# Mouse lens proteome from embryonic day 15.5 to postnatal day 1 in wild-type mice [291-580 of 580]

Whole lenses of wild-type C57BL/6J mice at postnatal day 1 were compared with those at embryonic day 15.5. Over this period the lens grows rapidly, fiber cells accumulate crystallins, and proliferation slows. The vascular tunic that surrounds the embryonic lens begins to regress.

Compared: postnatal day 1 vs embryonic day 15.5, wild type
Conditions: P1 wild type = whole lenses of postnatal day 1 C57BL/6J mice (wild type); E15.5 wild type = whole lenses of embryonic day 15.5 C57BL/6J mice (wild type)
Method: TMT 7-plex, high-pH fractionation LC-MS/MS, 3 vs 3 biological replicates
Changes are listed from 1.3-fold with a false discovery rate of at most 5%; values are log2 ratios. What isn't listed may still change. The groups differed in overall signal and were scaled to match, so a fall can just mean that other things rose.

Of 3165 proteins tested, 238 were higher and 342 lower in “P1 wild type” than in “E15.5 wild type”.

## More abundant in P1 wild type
Ubl5 (Ubiquitin-like protein 5) — +0.5, 3/3 agree, q=0.005
Kif1a/Kif1b/Kif1c (Kinesin-like protein KIF1A) — +0.5, 3/3 agree, q=0.005
Cd44 (CD44 antigen) — +0.5, 3/3 agree, q=0.007
Tppp3 (Tubulin polymerization-promoting protein family member 3) — +0.5, 3/3 agree, q=0.009
Gstm6 (Glutathione S-transferase Mu 6) — +0.5, 3/3 agree, q=0.009
Mtx2 (Metaxin-2) — +0.5, 2/2 agree, q=0.03
Dstn/Cfl2/Cfl1 (Destrin) — +0.5, 3/3 agree, q=0.005
Asns (Asparagine synthetase [glutamine-hydrolyzing]) — +0.5, 3/3 agree, q=0.01
Nap1l1/Nap1l4 (Nucleosome assembly protein 1-like 1) — +0.5, 3/3 agree, q=0.006
Sfrp1 (Secreted frizzled-related protein 1) — +0.5, 3/3 agree, q=0.005
Pfn1 (Profilin-1) — +0.5, 3/3 agree, q=0.005
Gnas (Guanine nucleotide-binding protein G(s) subunit alpha isoforms XLas) — +0.5, 3/3 agree, q=0.01
Mpc2 (Mitochondrial pyruvate carrier 2) — +0.5, 2/2 agree, q=0.03
Prkca/Prkcd (Protein kinase C alpha type) — +0.5, 3/3 agree, q=0.008
Eif4a2 (Eukaryotic initiation factor 4A-II) — +0.5, 3/3 agree, q=0.01
Scrn1 (Secernin-1) — +0.5, 3/3 agree, q=0.005
Gpd1l (Glycerol-3-phosphate dehydrogenase 1-like protein) — +0.5, 3/3 agree, q=0.01
Ank2 (Ankyrin-2) — +0.5, 3/3 agree, q=0.009
Ndufs7 (NADH dehydrogenase [ubiquinone] iron-sulfur protein 7, mitochondrial) — +0.5, 3/3 agree, q=0.02
Pygm/Pygb (Glycogen phosphorylase, muscle form) — +0.5, 3/3 agree, q=0.01
Psmb5 (Proteasome subunit beta type-5) — +0.5, 3/3 agree, q=0.007
Atox1 (Copper transport protein ATOX1) — +0.5, 3/3 agree, q=0.008
Mapre2 (Microtubule-associated protein RP/EB family member 2) — +0.5, 3/3 agree, q=0.008
Wdr1 (WD repeat-containing protein 1) — +0.5, 3/3 agree, q=0.006
Psma2 (Proteasome subunit alpha type-2) — +0.5, 3/3 agree, q=0.006
Psmb3 (Proteasome subunit beta type-3) — +0.5, 3/3 agree, q=0.007
Amph (Amphiphysin) — +0.5, 3/3 agree, q=0.007
Camk2d (Calcium/calmodulin-dependent protein kinase type II subunit delta) — +0.5, 3/3 agree, q=0.02
Psat1 (Phosphoserine aminotransferase) — +0.5, 3/3 agree, q=0.006
Tiprl (TIP41-like protein) — +0.5, 3/3 agree, q=0.03
Trappc3 (Trafficking protein particle complex subunit 3) — +0.5, 3/3 agree, q=0.007
Bles03 (UPF0696 protein C11orf68 homolog) — +0.5, 2/2 agree, q=0.04
Gapdh (Glyceraldehyde-3-phosphate dehydrogenase) — +0.5, 3/3 agree, q=0.01
Jup/Ctnnb1 (Junction plakoglobin) — +0.5, 2/2 agree, q=0.05
Psma5 (Proteasome subunit alpha type-5) — +0.5, 3/3 agree, q=0.007
Pura (Transcriptional activator protein Pur-alpha) — +0.5, 3/3 agree, q=0.01
Pgpep1 (Pyroglutamyl-peptidase 1) — +0.5, 2/2 agree, q=0.04
Pkm (Pyruvate kinase PKM) — +0.5, 3/3 agree, q=0.01
Ndufb11 (NADH dehydrogenase [ubiquinone] 1 beta subcomplex subunit 11, mitochondrial) — +0.4, 3/3 agree, q=0.01
Cox4i1 (Cytochrome c oxidase subunit 4 isoform 1, mitochondrial) — +0.4, 3/3 agree, q=0.01
Gja8 (Gap junction alpha-8 protein) — +0.4, 3/3 agree, q=0.01
Sri (Sorcin) — +0.4, 3/3 agree, q=0.009
Mapk3/Mapk1 (Mitogen-activated protein kinase 3) — +0.4, 3/3 agree, q=0.008
Cltb (Clathrin light chain B) — +0.4, 3/3 agree, q=0.01
Eno1 (Alpha-enolase) — +0.4, 3/3 agree, q=0.02
Gpi (Glucose-6-phosphate isomerase) — +0.4, 3/3 agree, q=0.008
Rras/Rras2 (Ras-related protein R-Ras) — +0.4, 3/3 agree, q=0.01
Aldh1a7/Aldh2/Aldh1a3/… (Aldehyde dehydrogenase, cytosolic 1) — +0.4, 3/3 agree, q=0.01
Dbnl (Drebrin-like protein) — +0.4, 3/3 agree, q=0.01
Ywhah/Ywhaq/Ywhag/… (14-3-3 protein eta) — +0.4, 3/3 agree, q=0.009
Cyfip2 (Cytoplasmic FMR1-interacting protein 2) — +0.4, 3/3 agree, q=0.01
Otub1 (Ubiquitin thioesterase OTUB1) — +0.4, 3/3 agree, q=0.01
Palm/Pakap (Paralemmin-1) — +0.4, 3/3 agree, q=0.03
Tbcd (Tubulin-specific chaperone D) — +0.4, 3/3 agree, q=0.01
Apoh (Beta-2-glycoprotein 1) — +0.4, 3/3 agree, q=0.02
Tpi1 (Triosephosphate isomerase) — +0.4, 3/3 agree, q=0.008
Nxn (Nucleoredoxin) — +0.4, 3/3 agree, q=0.01
Hexb (Beta-hexosaminidase subunit beta) — +0.4, 3/3 agree, q=0.01
Dynll2 (Dynein light chain 2, cytoplasmic) — +0.4, 3/3 agree, q=0.01
Ap2s1 (AP-2 complex subunit sigma) — +0.4, 3/3 agree, q=0.02
Snx18 (Sorting nexin-18) — +0.4, 3/3 agree, q=0.03
Actr1a/Actr1b (Alpha-centractin) — +0.4, 3/3 agree, q=0.009
Tceal5 (Transcription elongation factor A protein-like 5) — +0.4, 2/2 agree, q=0.05
Pla2g7 (Platelet-activating factor acetylhydrolase) — +0.4, 3/3 agree, q=0.01
Anxa3/Cul5 (Annexin A3) — +0.4, 3/3 agree, q=0.01
Cyrib (CYFIP-related Rac1 interactor B) — +0.4, 3/3 agree, q=0.01
Capn2 (Calpain-2 catalytic subunit) — +0.4, 3/3 agree, q=0.009
Rufy3 (Protein RUFY3) — +0.4, 3/3 agree, q=0.02
Pea15 (Astrocytic phosphoprotein PEA-15) — +0.4, 3/3 agree, q=0.01
Psmb2 (Proteasome subunit beta type-2) — +0.4, 3/3 agree, q=0.009
Mdh1 (Malate dehydrogenase, cytoplasmic) — +0.4, 3/3 agree, q=0.01
Cpt1a (Carnitine O-palmitoyltransferase 1, liver isoform) — +0.4, 3/3 agree, q=0.02
Osbp (Oxysterol-binding protein 1) — +0.4, 3/3 agree, q=0.01
Spon1 (Spondin-1) — +0.4, 3/3 agree, q=0.02
Ivns1abp (Influenza virus NS1A-binding protein homolog) — +0.4, 3/3 agree, q=0.02
Eif5b (Eukaryotic translation initiation factor 5B) — +0.4, 3/3 agree, q=0.02
Abhd4 ((Lyso)-N-acylphosphatidylethanolamine lipase) — +0.4, 3/3 agree, q=0.01
Pgm1 (Phosphoglucomutase-1) — +0.4, 3/3 agree, q=0.01
Prkab2 (5'-AMP-activated protein kinase subunit beta-2) — +0.4, 2/2 agree, q=0.04
Cbr1 (Carbonyl reductase [NADPH] 1) — +0.4, 3/3 agree, q=0.01
Ufm1 (Ubiquitin-fold modifier 1) — +0.4, 3/3 agree, q=0.01
As3mt (Arsenite methyltransferase) — +0.4, 3/3 agree, q=0.01
Zbtb8os (Protein archease) — +0.4, 3/3 agree, q=0.01
Capn1 (Calpain-1 catalytic subunit) — +0.4, 3/3 agree, q=0.02
Stub1 (E3 ubiquitin-protein ligase CHIP) — +0.4, 3/3 agree, q=0.01
Ppm1f (Protein phosphatase 1F) — +0.4, 3/3 agree, q=0.01
Tubb6 (Tubulin beta-6 chain) — +0.4, 3/3 agree, q=0.03
Phpt1 (14 kDa phosphohistidine phosphatase) — +0.4, 3/3 agree, q=0.02
Sorbs1 (Sorbin and SH3 domain-containing protein 1) — +0.4, 3/3 agree, q=0.01
Snap91/Picalm (Clathrin coat assembly protein AP180) — +0.4, 3/3 agree, q=0.02
Adh5 (Alcohol dehydrogenase class-3) — +0.4, 3/3 agree, q=0.01
Ykt6 (Synaptobrevin homolog YKT6) — +0.4, 3/3 agree, q=0.02
Rcn1 (Reticulocalbin-1) — +0.4, 3/3 agree, q=0.01

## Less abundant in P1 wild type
Hat1 (Histone acetyltransferase type B catalytic subunit) — -0.6, 3/3 agree, q=0.009
Ncl (Nucleolin) — -0.6, 3/3 agree, q=0.004
Rprd1b (Regulation of nuclear pre-mRNA domain-containing protein 1B) — -0.6, 3/3 agree, q=0.009
Utp3 (Something about silencing protein 10) — -0.6, 2/2 agree, q=0.04
Snrpg (Small nuclear ribonucleoprotein G) — -0.6, 3/3 agree, q=0.009
Srsf3 (Serine/arginine-rich splicing factor 3) — -0.6, 3/3 agree, q=0.01
Chlsn (Cholesin) — -0.6, 3/3 agree, q=0.009
Prrc2c (Protein PRRC2C) — -0.6, 3/3 agree, q=0.006
P3h2 (Prolyl 3-hydroxylase 2) — -0.6, 3/3 agree, q=0.008
Fam136a (Protein FAM136A) — -0.6, 3/3 agree, q=0.01
Arhgef2 (Rho guanine nucleotide exchange factor 2) — -0.6, 2/2 agree, q=0.03
Arglu1 (Arginine and glutamate-rich protein 1) — -0.6, 3/3 agree, q=0.005
Rbm14 (RNA-binding protein 14) — -0.6, 3/3 agree, q=0.008
Elac2 (Zinc phosphodiesterase ELAC protein 2) — -0.6, 3/3 agree, q=0.02
Nbn (Nibrin) — -0.6, 3/3 agree, q=0.02
Q91WE4 (UPF0729 protein C18orf32 homolog) — -0.6, 2/2 agree, q=0.02
Galnt2 (Polypeptide N-acetylgalactosaminyltransferase 2) — -0.5, 3/3 agree, q=0.004
Tmod3 (Tropomodulin-3) — -0.5, 3/3 agree, q=0.009
Lamc1 (Laminin subunit gamma-1) — -0.5, 3/3 agree, q=0.02
Polr2d (DNA-directed RNA polymerase II subunit RPB4) — -0.5, 3/3 agree, q=0.02
Srrt (Serrate RNA effector molecule homolog) — -0.5, 3/3 agree, q=0.005
Dnmt1 (DNA (cytosine-5)-methyltransferase 1) — -0.5, 3/3 agree, q=0.03
Mdh2 (Malate dehydrogenase, mitochondrial) — -0.5, 3/3 agree, q=0.005
Ppm1g (Protein phosphatase 1G) — -0.5, 3/3 agree, q=0.005
Scpep1 (Retinoid-inducible serine carboxypeptidase) — -0.5, 3/3 agree, q=0.007
Nucks1 (Nuclear ubiquitous casein and cyclin-dependent kinase substrate 1) — -0.5, 3/3 agree, q=0.006
Znf638 (Zinc finger protein 638) — -0.5, 3/3 agree, q=0.007
Pcnp (PEST proteolytic signal-containing nuclear protein) — -0.5, 3/3 agree, q=0.01
Cnot3 (CCR4-NOT transcription complex subunit 3) — -0.5, 3/3 agree, q=0.03
Lrpprc (Leucine-rich PPR motif-containing protein, mitochondrial) — -0.5, 3/3 agree, q=0.004
Zc3h14 (Zinc finger CCCH domain-containing protein 14) — -0.5, 2/2 agree, q=0.04
Rpa1 (Replication protein A 70 kDa DNA-binding subunit) — -0.5, 3/3 agree, q=0.006
Akap12 (A-kinase anchor protein 12) — -0.5, 3/3 agree, q=0.04
Add3 (Gamma-adducin) — -0.5, 3/3 agree, q=0.007
Pds5a/Pds5b (Sister chromatid cohesion protein PDS5 homolog A) — -0.5, 3/3 agree, q=0.01
Alyref (THO complex subunit 4) — -0.5, 3/3 agree, q=0.01
Smc2 (Structural maintenance of chromosomes protein 2) — -0.5, 3/3 agree, q=0.006
Ybx1 (Y-box-binding protein 1) — -0.5, 3/3 agree, q=0.01
Bub3 (Mitotic checkpoint protein BUB3) — -0.5, 3/3 agree, q=0.008
Nipsnap1 (Protein NipSnap homolog 1) — -0.5, 3/3 agree, q=0.02
Opa1 (Dynamin-like GTPase OPA1, mitochondrial) — -0.5, 3/3 agree, q=0.03
Zmym2 (Zinc finger MYM-type protein 2) — -0.5, 2/2 agree, q=0.05
Arhgdib (Rho GDP-dissociation inhibitor 2) — -0.5, 3/3 agree, q=0.02
Hdgfl2 (Hepatoma-derived growth factor-related protein 2) — -0.5, 3/3 agree, q=0.03
Smarca5 (SWI/SNF-related matrix-associated actin-dependent regulator of chromatin subfamily A member 5) — -0.5, 3/3 agree, q=0.006
Ppp1r10 (Serine/threonine-protein phosphatase 1 regulatory subunit 10) — -0.5, 3/3 agree, q=0.02
Sfr1 (Swi5-dependent recombination DNA repair protein 1 homolog) — -0.5, 3/3 agree, q=0.01
Poldip3 (Polymerase delta-interacting protein 3) — -0.5, 2/2 agree, q=0.03
Pds5b (Sister chromatid cohesion protein PDS5 homolog B) — -0.5, 3/3 agree, q=0.009
Dnph1 (5-hydroxymethyl-dUMP N-hydrolase) — -0.5, 2/2 agree, q=0.04
Hdac1/Hdac2 (Histone deacetylase 1) — -0.5, 3/3 agree, q=0.008
Sf3b6 (Splicing factor 3B subunit 6) — -0.5, 3/3 agree, q=0.02
Cbx1 (Chromobox protein homolog 1) — -0.5, 3/3 agree, q=0.03
Raver1 (Ribonucleoprotein PTB-binding 1) — -0.5, 3/3 agree, q=0.01
Qrich1 (Transcriptional regulator QRICH1) — -0.5, 3/3 agree, q=0.03
Map7d1 (MAP7 domain-containing protein 1) — -0.5, 3/3 agree, q=0.02
Rsl1d1 (Ribosomal L1 domain-containing protein 1) — -0.5, 3/3 agree, q=0.02
Lama1 (Laminin subunit alpha-1) — -0.5, 3/3 agree, q=0.01
Tpm4 (Tropomyosin alpha-4 chain) — -0.5, 3/3 agree, q=0.04
Snw1 (SNW domain-containing protein 1) — -0.5, 3/3 agree, q=0.02
Ik (Protein Red) — -0.5, 3/3 agree, q=0.01
Cdk4 (Cyclin-dependent kinase 4) — -0.5, 3/3 agree, q=0.007
Espn (Espin) — -0.5, 3/3 agree, q=0.009
Cyb5a (Cytochrome b5) — -0.5, 3/3 agree, q=0.009
Smarcd1 (SWI/SNF-related matrix-associated actin-dependent regulator of chromatin subfamily D member 1) — -0.5, 2/2 agree, q=0.04
Ints7 (Integrator complex subunit 7) — -0.5, 3/3 agree, q=0.02
Mix23 (Protein MIX23) — -0.5, 2/2 agree, q=0.02
Tfrc (Transferrin receptor protein 1) — -0.5, 3/3 agree, q=0.03
Tfam (Transcription factor A, mitochondrial) — -0.5, 3/3 agree, q=0.01
Trap1 (Heat shock protein 75 kDa, mitochondrial) — -0.5, 3/3 agree, q=0.01
Pogz (Pogo transposable element with ZNF domain) — -0.5, 3/3 agree, q=0.03
Mcm2 (DNA replication licensing factor MCM2) — -0.5, 3/3 agree, q=0.02
Igf2bp1 (Insulin-like growth factor 2 mRNA-binding protein 1) — -0.5, 3/3 agree, q=0.007
Dhfr (Dihydrofolate reductase) — -0.5, 3/3 agree, q=0.007
Son (Protein SON) — -0.5, 2/2 agree, q=0.03
Snrpd2 (Small nuclear ribonucleoprotein Sm D2) — -0.5, 3/3 agree, q=0.02
Got2 (Aspartate aminotransferase, mitochondrial) — -0.5, 3/3 agree, q=0.009
Hspe1 (10 kDa heat shock protein, mitochondrial) — -0.5, 3/3 agree, q=0.02
Lsm7 (U6 snRNA-associated Sm-like protein LSm7) — -0.5, 3/3 agree, q=0.008
Mat2a (S-adenosylmethionine synthase isoform type-2) — -0.5, 3/3 agree, q=0.006
Prpf31 (U4/U6 small nuclear ribonucleoprotein Prp31) — -0.5, 3/3 agree, q=0.009
Snap23 (Synaptosomal-associated protein 23) — -0.5, 3/3 agree, q=0.04
Dnajc9 (DnaJ homolog subfamily C member 9) — -0.5, 3/3 agree, q=0.01
Huwe1 (E3 ubiquitin-protein ligase HUWE1) — -0.5, 3/3 agree, q=0.03
Rad21 (Double-strand-break repair protein rad21 homolog) — -0.5, 3/3 agree, q=0.009
Edc3 (Enhancer of mRNA-decapping protein 3) — -0.5, 3/3 agree, q=0.03
Timm44 (Mitochondrial import inner membrane translocase subunit TIM44) — -0.5, 3/3 agree, q=0.01
Smc1a (Structural maintenance of chromosomes protein 1A) — -0.5, 3/3 agree, q=0.01
Snu13 (NHP2-like protein 1) — -0.5, 3/3 agree, q=0.007
Sap18 (Histone deacetylase complex subunit SAP18) — -0.5, 3/3 agree, q=0.02
Bcat1 (Branched-chain-amino-acid aminotransferase, cytosolic) — -0.5, 3/3 agree, q=0.02
Ppfibp1 (Liprin-beta-1) — -0.5, 3/3 agree, q=0.01
Pabpn1 (Polyadenylate-binding protein 2) — -0.5, 3/3 agree, q=0.04
Hpf1 (Histone PARylation factor 1) — -0.5, 3/3 agree, q=0.03
Crot (Peroxisomal carnitine O-octanoyltransferase) — -0.5, 3/3 agree, q=0.01
Timm8b (Mitochondrial import inner membrane translocase subunit Tim8 B) — -0.5, 3/3 agree, q=0.02
Zfr (Zinc finger RNA-binding protein) — -0.5, 3/3 agree, q=0.02
Ivd (Isovaleryl-CoA dehydrogenase, mitochondrial) — -0.5, 3/3 agree, q=0.01
Manf (Mesencephalic astrocyte-derived neurotrophic factor) — -0.5, 3/3 agree, q=0.01
Kct2 (Keratinocyte-associated transmembrane protein 2) — -0.5, 2/2 agree, q=0.04
Srsf5 (Serine/arginine-rich splicing factor 5) — -0.5, 3/3 agree, q=0.03
Golm2 (Protein GOLM2) — -0.5, 3/3 agree, q=0.04
P4hb (Protein disulfide-isomerase) — -0.5, 3/3 agree, q=0.01
Oxct1 (Succinyl-CoA:3-ketoacid coenzyme A transferase 1, mitochondrial) — -0.5, 3/3 agree, q=0.009
Hnrnpc (Heterogeneous nuclear ribonucleoproteins C1/C2) — -0.5, 3/3 agree, q=0.04
Cpsf7 (Cleavage and polyadenylation specificity factor subunit 7) — -0.4, 3/3 agree, q=0.01
Strn4/Strn3/Strn (Striatin-4) — -0.4, 3/3 agree, q=0.04
Ube2i (SUMO-conjugating enzyme UBC9) — -0.4, 3/3 agree, q=0.01
Srsf2 (Serine/arginine-rich splicing factor 2) — -0.4, 3/3 agree, q=0.03
Hnrnpa0 (Heterogeneous nuclear ribonucleoprotein A0) — -0.4, 3/3 agree, q=0.01
Rps25 (Small ribosomal subunit protein eS25) — -0.4, 3/3 agree, q=0.04
Dpy30 (Protein dpy-30 homolog) — -0.4, 3/3 agree, q=0.01
Supt6h (Transcription elongation factor SPT6) — -0.4, 3/3 agree, q=0.04
Prox1 (Prospero homeobox protein 1) — -0.4, 3/3 agree, q=0.01
Hmgn5 (High mobility group nucleosome-binding domain-containing protein 5) — -0.4, 3/3 agree, q=0.02
Ubap2l (Ubiquitin-associated protein 2-like) — -0.4, 3/3 agree, q=0.01
Sarnp (SAP domain-containing ribonucleoprotein) — -0.4, 3/3 agree, q=0.04
Igf2bp3 (Insulin-like growth factor 2 mRNA-binding protein 3) — -0.4, 3/3 agree, q=0.009
Gpd2 (Glycerol-3-phosphate dehydrogenase, mitochondrial) — -0.4, 3/3 agree, q=0.02
Erh (Enhancer of rudimentary homolog) — -0.4, 3/3 agree, q=0.01
Ddx39a (ATP-dependent RNA helicase DDX39A) — -0.4, 3/3 agree, q=0.01
Calr (Calreticulin) — -0.4, 3/3 agree, q=0.02
Bysl (Bystin) — -0.4, 2/2 agree, q=0.04
Timm50 (Mitochondrial import inner membrane translocase subunit TIM50) — -0.4, 3/3 agree, q=0.01
Srpra (Signal recognition particle receptor subunit alpha) — -0.4, 3/3 agree, q=0.02
Erc1 (ELKS/Rab6-interacting/CAST family member 1) — -0.4, 3/3 agree, q=0.01
Psme3ip1 (PSME3-interacting protein) — -0.4, 3/3 agree, q=0.02
Hnrnpu (Heterogeneous nuclear ribonucleoprotein U) — -0.4, 3/3 agree, q=0.01
Txlna (Alpha-taxilin) — -0.4, 3/3 agree, q=0.01
Fabp3/Fabp7 (Fatty acid-binding protein, heart) — -0.4, 3/3 agree, q=0.04
Sf1 (Splicing factor 1) — -0.4, 3/3 agree, q=0.009
Clic4 (Chloride intracellular channel protein 4) — -0.4, 3/3 agree, q=0.03
Dnajc3 (DnaJ homolog subfamily C member 3) — -0.4, 3/3 agree, q=0.01
Tcea1 (Transcription elongation factor A protein 1) — -0.4, 3/3 agree, q=0.02
Clpx (ATP-dependent clpX-like chaperone, mitochondrial) — -0.4, 3/3 agree, q=0.02
Snrpb2/Snrpa (U2 small nuclear ribonucleoprotein B'') — -0.4, 3/3 agree, q=0.009
Snrnp70 (U1 small nuclear ribonucleoprotein 70 kDa) — -0.4, 3/3 agree, q=0.02
Sfpq (Splicing factor, proline- and glutamine-rich) — -0.4, 3/3 agree, q=0.01
Cat (Catalase) — -0.4, 3/3 agree, q=0.01
Ythdf2/Ythdf3 (YTH domain-containing family protein 2) — -0.4, 3/3 agree, q=0.03
Ddx46 (Probable ATP-dependent RNA helicase DDX46) — -0.4, 3/3 agree, q=0.009
Mcfd2 (Multiple coagulation factor deficiency protein 2 homolog) — -0.4, 3/3 agree, q=0.01
Pus7 (Pseudouridylate synthase 7 homolog) — -0.4, 3/3 agree, q=0.02
Sh3gl1 (Endophilin-A2) — -0.4, 3/3 agree, q=0.01
Smc3 (Structural maintenance of chromosomes protein 3) — -0.4, 3/3 agree, q=0.01
Smap (Small acidic protein) — -0.4, 3/3 agree, q=0.03
Crlf3 (Cytokine receptor-like factor 3) — -0.4, 3/3 agree, q=0.03
Luc7l3 (Luc7-like protein 3) — -0.4, 3/3 agree, q=0.03
Parp1 (Poly [ADP-ribose] polymerase 1) — -0.4, 3/3 agree, q=0.02
Lrrc40 (Leucine-rich repeat-containing protein 40) — -0.4, 3/3 agree, q=0.02
Acads (Short-chain specific acyl-CoA dehydrogenase, mitochondrial) — -0.4, 3/3 agree, q=0.01
Msto1 (Protein misato homolog 1) — -0.4, 3/3 agree, q=0.03
Pdcl3 (Phosducin-like protein 3) — -0.4, 3/3 agree, q=0.04
Dbn1 (Drebrin) — -0.4, 3/3 agree, q=0.01
Ythdf3 (YTH domain-containing family protein 3) — -0.4, 3/3 agree, q=0.02
Tpm2/Tpm3/Tpm1 (Tropomyosin beta chain) — -0.4, 3/3 agree, q=0.01
Acsf2 (Medium-chain acyl-CoA ligase ACSF2, mitochondrial) — -0.4, 3/3 agree, q=0.02
Mtx1 (Metaxin-1) — -0.4, 3/3 agree, q=0.01
Polr2e (DNA-directed RNA polymerases I, II, and III subunit RPABC1) — -0.4, 3/3 agree, q=0.01
Snrpa1 (U2 small nuclear ribonucleoprotein A') — -0.4, 3/3 agree, q=0.01
Gtf2e1 (General transcription factor IIE subunit 1) — -0.4, 3/3 agree, q=0.02
Raly (RNA-binding protein Raly) — -0.4, 3/3 agree, q=0.01
Mta1 (Metastasis-associated protein MTA1) — -0.4, 3/3 agree, q=0.03
Znf706 (Zinc finger protein 706) — -0.4, 3/3 agree, q=0.02
Xpo5 (Exportin-5) — -0.4, 3/3 agree, q=0.01
Exosc9 (Exosome complex component RRP45) — -0.4, 3/3 agree, q=0.03
Cpd (Carboxypeptidase D) — -0.4, 3/3 agree, q=0.01
Pum1 (Pumilio homolog 1) — -0.4, 3/3 agree, q=0.02
Tmco1 (Calcium load-activated calcium channel) — -0.4, 2/2 agree, q=0.05
Hnrnpk (Heterogeneous nuclear ribonucleoprotein K) — -0.4, 3/3 agree, q=0.01
Ncbp2 (Nuclear cap-binding protein subunit 2) — -0.4, 2/2 agree, q=0.05
Lmna/Lmnb1/Lmnb2 (Prelamin-A/C) — -0.4, 3/3 agree, q=0.04
Puf60 (Poly(U)-binding-splicing factor PUF60) — -0.4, 3/3 agree, q=0.01
Hnrnpm (Heterogeneous nuclear ribonucleoprotein M) — -0.4, 3/3 agree, q=0.01
Numa1 (Nuclear mitotic apparatus protein 1) — -0.4, 3/3 agree, q=0.01
Suclg2 (Succinate--CoA ligase [GDP-forming] subunit beta, mitochondrial) — -0.4, 3/3 agree, q=0.01
Nynrin (Protein NYNRIN) — -0.4, 3/3 agree, q=0.05
Snrpa (U1 small nuclear ribonucleoprotein A) — -0.4, 3/3 agree, q=0.02
Btf3 (Transcription factor BTF3) — -0.4, 3/3 agree, q=0.02
Cox17 (Cytochrome c oxidase copper chaperone) — -0.4, 3/3 agree, q=0.04
Ewsr1 (RNA-binding protein EWS) — -0.4, 3/3 agree, q=0.05
Pgam5 (Serine/threonine-protein phosphatase PGAM5, mitochondrial) — -0.4, 3/3 agree, q=0.04
Rbbp4 (Histone-binding protein RBBP4) — -0.4, 3/3 agree, q=0.03
Acat2 (Acetyl-CoA acetyltransferase, cytosolic) — -0.4, 3/3 agree, q=0.01
Myl12b (Myosin regulatory light chain 12B) — -0.4, 3/3 agree, q=0.03
Gigyf2 (GRB10-interacting GYF protein 2) — -0.4, 3/3 agree, q=0.02
Prrc2a (Protein PRRC2A) — -0.4, 3/3 agree, q=0.05
Arfgap2 (ADP-ribosylation factor GTPase-activating protein 2) — -0.4, 3/3 agree, q=0.02
Ilkap (Integrin-linked kinase-associated serine/threonine phosphatase 2C) — -0.4, 3/3 agree, q=0.02
Golph3 (Golgi phosphoprotein 3) — -0.4, 3/3 agree, q=0.02
Psme3 (Proteasome activator complex subunit 3) — -0.4, 3/3 agree, q=0.01
Thrap3 (Thyroid hormone receptor-associated protein 3) — -0.4, 3/3 agree, q=0.04
Shmt1 (Serine hydroxymethyltransferase, cytosolic) — -0.4, 3/3 agree, q=0.03
Cs (Citrate synthase, mitochondrial) — -0.4, 3/3 agree, q=0.04
Hsph1 (Heat shock protein 105 kDa) — -0.4, 3/3 agree, q=0.03
Mettl16 (RNA N(6)-adenosine-methyltransferase METTL16) — -0.4, 3/3 agree, q=0.04
Spta1 (Spectrin alpha chain, erythrocytic 1) — -0.4, 3/3 agree, q=0.03